== Proteins co-purifying with FLAG-tagged RAD51C in etoposide-treated human MCF10A cells ==

RAD51C is one of the RAD51 paralogs, which form the BCDX2 and CX3 complexes that support RAD51 filament formation in homologous recombination. FLAG-tagged RAD51C was expressed in MCF10A mammary epithelial cells treated with etoposide, a topoisomerase II poison. Anti-FLAG purifications were compared with those from cells without a tagged bait.

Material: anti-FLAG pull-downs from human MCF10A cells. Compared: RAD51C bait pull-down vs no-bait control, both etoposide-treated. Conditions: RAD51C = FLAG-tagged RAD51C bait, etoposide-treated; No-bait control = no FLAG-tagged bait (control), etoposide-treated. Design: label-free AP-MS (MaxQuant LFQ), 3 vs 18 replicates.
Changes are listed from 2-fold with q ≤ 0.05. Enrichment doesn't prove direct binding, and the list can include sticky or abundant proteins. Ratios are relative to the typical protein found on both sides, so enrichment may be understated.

Of 891 proteins compared, 1 was enriched.

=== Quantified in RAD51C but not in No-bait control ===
  RAD51C [3/3 replicates]

The RAD51C bait passed the enrichment threshold.